Title: Cysteine--tRNA ligase, cytoplasmic (cars1) in Danio rerio

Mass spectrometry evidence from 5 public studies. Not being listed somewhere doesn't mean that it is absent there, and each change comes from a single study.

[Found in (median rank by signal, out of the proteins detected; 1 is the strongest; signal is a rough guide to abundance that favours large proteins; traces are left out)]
* embryo	#360 of 3800 (1 study)
* PAC2 cells	#1000 of 6400 (1 study)
* liver	#1100 of 5200 (1 study)
* sperm	#1200 of 4700 (1 study)
* eye	#1900 of 2700 (1 study)